# Teashirt homolog 1 (TSHZ1), Homo sapiens

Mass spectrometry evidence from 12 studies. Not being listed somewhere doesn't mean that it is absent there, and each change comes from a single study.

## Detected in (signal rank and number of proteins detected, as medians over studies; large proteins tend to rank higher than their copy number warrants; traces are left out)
• SQ20B cells — no. 1400 of 3200 (1 study)
• JSQ-3 cells — no. 2100 of 3300 (1 study)
• HEK293 cells — no. 4500 of 7100 (1 study)
• D283 Med cells — no. 5700 of 9600 (1 study)
• SEM cells — no. 5500 of 8100 (1 study)

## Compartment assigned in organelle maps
• nucleus — NCI-H1568 cells, NCI-H2009 cells, NCI-H727 cells

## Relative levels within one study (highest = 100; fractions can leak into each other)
• NALM-16 cells 100, HPB-ALL cells 95, DND-41 cells 73, KARPAS-45 cells 68, down to MN-60 cells 23

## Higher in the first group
• human RPE1 cells arrested in G1 with palbociclib | palbociclib 6 days vs 2 days | 1.7× (n=3)

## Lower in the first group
• human HEK cells with inducible His-tagged SPG7 | doxycycline-induced SPG7 E409Q vs uninduced (DMSO) | 1.6× (n=5)
• Mel-167 circulating melanoma tumor cell line with doxycycline-inducible CTTN shRNA | doxycycline-induced CTTN knockdown vs uninduced | 1.9× (n=3)

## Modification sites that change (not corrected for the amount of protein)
• K484 acetylation (Q6ZSZ6): human JJN3 multiple myeloma cells | KANSL2 knockout vs wild type | 1.9× lower (n=4)
• S364 phosphorylation (Q6ZSZ6): human cardiac myocytes (HCM) in culture | 10% serum (10 min) vs untreated | 5.1× lower (n=4)
• S489 phosphorylation (Q6ZSZ6): human HaCaT cells | 10% serum (10 min) vs untreated | 3.6× lower (n=4)
• S671 phosphorylation (Q6ZSZ6): human RC-K8 lymphoma cell clones | ZNF217 knockout vs wild type | 2.8× lower (n=4)
• S765 phosphorylation (Q6ZSZ6): human cardiac myocytes (HCM) in culture | 10% serum (10 min) vs untreated | 1.9× higher (n=4)
• S830 phosphorylation (Q6ZSZ6): human BT-474 cells | 10% serum (10 min) vs untreated | 2.5× higher (n=4)
• S830 phosphorylation (Q6ZSZ6): human cardiac myocytes (HCM) in culture | 10% serum (10 min) vs untreated | 2.1× higher (n=4)